Title: SM 18:0;O2/24:1

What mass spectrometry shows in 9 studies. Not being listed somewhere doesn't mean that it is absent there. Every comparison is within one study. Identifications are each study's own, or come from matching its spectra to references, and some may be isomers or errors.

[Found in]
blood plasma (Homo sapiens) [2 studies]
brain (Mus musculus) [1 study]
white adipose tissue (Mus musculus) [1 study]
RAW264.7 cells (Mus musculus) [1 study]
cortical neurons (Mus musculus) [1 study]
macrophages (Mus musculus) [1 study]
lung (Mus musculus) [1 study]
lung (Mus musculus with Mycobacterium tuberculosis) [1 study]
inguinal adipose tissue (Mus musculus) [1 study]
perigonadal adipose tissue (Mus musculus) [1 study]

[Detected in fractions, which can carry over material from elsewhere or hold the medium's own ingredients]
RAW264.7 cells, dense microsomes (Mus musculus) [1 study]
RAW264.7 cells, mitochondria (Mus musculus) [1 study]
RAW264.7 cells, plasma membrane (Mus musculus) [1 study]
heart, mitochondria (Mus musculus) [1 study]

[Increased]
12 weeks after Mycobacterium tuberculosis infection vs uninfected — lung of adult female BALB/c mice — 1.6× (n=5)